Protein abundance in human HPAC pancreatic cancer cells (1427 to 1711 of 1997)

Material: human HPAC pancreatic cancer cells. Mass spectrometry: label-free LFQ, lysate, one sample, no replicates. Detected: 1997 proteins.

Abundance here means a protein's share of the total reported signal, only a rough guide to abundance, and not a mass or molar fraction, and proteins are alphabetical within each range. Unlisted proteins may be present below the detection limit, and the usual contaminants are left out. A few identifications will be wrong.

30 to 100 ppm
ADD3
AGPS
ALDOC
BLVRA
DCTD
DDX42
DNAJC3
ELOVL1
ENOPH1
FAM107B
GRN
HAT1
HK2/HK3
HMGN2/HMGN3
HTATSF1
LARP1/LARP1B
LIMS1/LIMS3
LUC7L3
MCCC1
MIX23
MTREX
MUC4
MX1/MX2
NDUFS2
NOC2L
NOP2
OSBPL3
PEA15
PHKA1
PMPCB
PNPT1
PRPF31
PRPF6
RAE1
RALB
RIDA
RMDN1
RNPS1
RPA3
RPS6KA3/RPS6KA6/MASTL/…
SCAMP3
SEC23B
SF3A2
SF3B5
SLC2A1
SMC4
SOD2
SPTLC1
SRSF5
TCERG1/CBLL1/TCERG1L
TNPO3
TRMT10C
TSFM
TSG101
UBA3
VTA1
XPO7/RANBP17
YTHDF3

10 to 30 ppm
ABCD3
ACSF2
ACSL1/ACSL6
ADAR
ADGRF1
ADH1C/ADH1B/ADH6/…
AFG3L2
AGFG2
ALDH1B1
AP1M2
AP2A2
AP2S1
AP3B1/AP3B2
APP
ARGLU1
ARL3
ARL6IP5
ATL3
ATP2B4
ATP6V1E1/ATP6V1E2
ATP6V1G1/ATP6V1G2
BAIAP2
BCAS2
BOP1
BUD31
CARHSP1
CASP3
CAT
CCAR1
CD109
CDA
CDC5L
CDK11B/CDK11A
CDKN2AIPNL
CFL2
CGN
CHD4/CHD5/CHD3
CHMP2A
CHMP2B
CHMP4A
CLNS1A
COPG2
COPS7B
CPT2
CRABP2/CRABP1
CTH
CTSE
CTSL
CTSZ
CUL4B
CYCS
DCPS
DCTN3
DCUN1D1
DDX27
DDX47
DHCR7
DLG1/DLG4
DNAJC10
DNPEP
DYNC1LI2
DYNLT1
ELP1
EMD
ENAH/EVL
EPS8L1
ERGIC1
FAF1
FAF2
FAM50A/FAM50B
FBXO2
FDXR
FIS1
FLOT2
GALM
GALNT7
GET3
GGH
GLG1
GMPR2
GNE
GNPNAT1
GNS
H1-2/H1-1/H1-6
HACD3
HEXA
HGS
HINT2
HM13
HMGN1
HP1BP3
HSD17B12
HSPA4L
HSPBP1
IDI1/IDI2
IGFBP3
ILKAP
IRS2
KPNA1
KPNA3
KRAS
LACTB2
LBH
LSM14A
LSM2
LSM4
LZIC
MCTS1
MET/FRK/MST1R
MLEC
MRE11
MRPL1
MRPS22
MTA2
MTDH
MUC5AC
NAA10
NAE1
NAGA
NAGK
NAT10
NCEH1
NDUFA10
NDUFA8
NDUFB10
NDUFB4
NDUFS6
NDUFS8
NDUFV2
NECTIN2
NFKB1
NFKB2
NIF3L1
NLN
NOP10
NPM3
NRBP1
NSDHL
NUFIP2
NUP205
NUP214
NUP88
OGT
PARVA
PAWR
PCID2
PDCD4
PEG10
PGP
PGRMC2
PIR
PLSCR1
PNKP
PNN
POLR2B
PPAT
PPIL1
PPP1R13L
PPP1R2/PPP1R2B
PQBP1
PSMB8
PTP4A2
PYCARD
PYCR2
PYM1
Q6ZSR9, Uncharacterized protein FLJ45252
RAB21
RAD21/RAD21L1
RAP2B
RAVER1
RECQL
RER1
RFC2
RPA2
RPE/RPEL1
RRAS
RUFY1/RUFY3
SART3
SEC11A/SEC11B
SEC61A1/SEC61A2
SEPHS1
SGTA
SH3BGRL
SH3GL1/SH3GL2/SH3GL3
SLFN5
SMAD3
SMU1
SNW1
SON
SRP54
SRPRB
SRSF11
STARD10
STRN3
TATDN1
TECR
THBS1
TIA1
TIGAR
TIMM44
TINAGL1
TIPRL
TMA7
TMEM165
TP53BP1
TRIOBP
TSNAX
TSPAN8
TTC1/TBC1D2
TUBB3
TUBG1/TUBG2
TYMP
UAP1
UBE2Z
UFD1
UMPS
UQCRQ
UROD
VPS28
WASF2/WASF3
WDR12
WDR5
WDR77
ZC3HAV1
ZFR
ZMPSTE24
ZNRD2